# RASAL3 Uncharacterized protein, Gallus gallus

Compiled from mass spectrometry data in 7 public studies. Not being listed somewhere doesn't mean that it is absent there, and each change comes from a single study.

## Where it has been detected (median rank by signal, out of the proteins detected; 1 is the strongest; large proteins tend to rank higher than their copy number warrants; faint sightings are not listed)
bursa of Fabricius (Gallus gallus with Reticuloendotheliosis virus) [no. 1000 of 5600 (1 study)]
midbrain [no. 1600 of 5800 (1 study)]
DT40 cells [no. 1800 of 5100 (2 studies, 760 to 2800)]
chondrogenic micromass culture [no. 2700 of 5900 (1 study)]

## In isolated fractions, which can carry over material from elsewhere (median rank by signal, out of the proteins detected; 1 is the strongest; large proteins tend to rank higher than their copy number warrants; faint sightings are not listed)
DT40 cells, chromatin [no. 770 of 4200 (1 study)]

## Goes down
chondrogenic micromass cultures from chicken embryonic limb bud chondroprogenitor cells | day 6 vs day 1 of chondrogenic culture | 2.9-fold (n=3)

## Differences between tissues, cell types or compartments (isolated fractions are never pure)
Gallus gallus embryo cells | migrasomes (collagen) vs cell body | 2.7-fold lower (n=3)
Gallus gallus embryo cells | migrasomes (trypsin) vs cell body | 3.1-fold lower (n=2)

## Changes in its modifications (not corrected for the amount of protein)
S100 phosphorylation (A0A1D5PCF7): chicken embryos (blastoderm) | 4 h incubation at 37.8 °C vs diapause | 1.6-fold higher (n=3)
S1214 phosphorylation (A0A1D5PCF7): chicken embryos (blastoderm) | 4 h incubation at 37.8 °C vs diapause | 1.9-fold higher (n=3)
S1243 phosphorylation (A0A1D5PCF7): chicken embryos (blastoderm) | 4 h incubation at 37.8 °C vs diapause | 2-fold higher (n=3)
S1243+S1248 phosphorylation (A0A1D5PCF7): chicken embryos (blastoderm) | cold storage at 16 °C for 1 day vs fresh | 1.6-fold lower (n=3)
S1243+S1248 phosphorylation (A0A1D5PCF7): chicken embryos (blastoderm) | diapause (cold storage at 16 °C for about a week) vs fresh | 1.8-fold lower (n=3)
S1243+S1248 phosphorylation (A0A1D5PCF7): chicken embryos (blastoderm) | 4 h incubation at 37.8 °C vs diapause | 4.3-fold higher (n=3)
S300+S302 phosphorylation (A0A1D5PCF7): chicken embryos (blastoderm) | 4 h incubation at 37.8 °C vs diapause | 1.9-fold higher (n=3)